Equus caballus XP_023492402.1, annexin A2 isoform X1

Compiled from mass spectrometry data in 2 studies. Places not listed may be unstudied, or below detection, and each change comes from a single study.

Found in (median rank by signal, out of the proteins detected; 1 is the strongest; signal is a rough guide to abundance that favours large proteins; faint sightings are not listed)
conceptus [no. 83 of 730 (1 study)]

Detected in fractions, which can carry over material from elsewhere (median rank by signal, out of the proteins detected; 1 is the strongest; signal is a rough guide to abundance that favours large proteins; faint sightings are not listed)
uterine fluid, extracellular vesicles [no. 15 of 950 (1 study)]

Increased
day 12 vs day 10 of gestation — embryos of light-breed mares — 1.5× (n=5)
day 13 vs day 10 of gestation — embryos of light-breed mares — 2.1× (n=3)